# Bos taurus PAIP1 PAIP1 protein

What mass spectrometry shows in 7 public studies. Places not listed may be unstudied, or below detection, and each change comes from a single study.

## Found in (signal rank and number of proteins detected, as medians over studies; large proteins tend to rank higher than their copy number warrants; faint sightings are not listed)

submandibular gland [rank 480 of 3100 (1 study)]
oocytes [rank 280 of 840 (1 study)]
myoblasts [rank 700 of 4800 (1 study)]
MDBK cells [rank 1100 of 3100 (1 study)]
MDBK cells (Bos taurus with Caprine alphaherpesvirus 1) [rank 1200 of 3100 (1 study)]
embryo [rank 870 of 1700 (1 study)]
testis [rank 2400 of 4400 (1 study)]
arcuate nucleus [rank 2900 of 4300 (1 study)]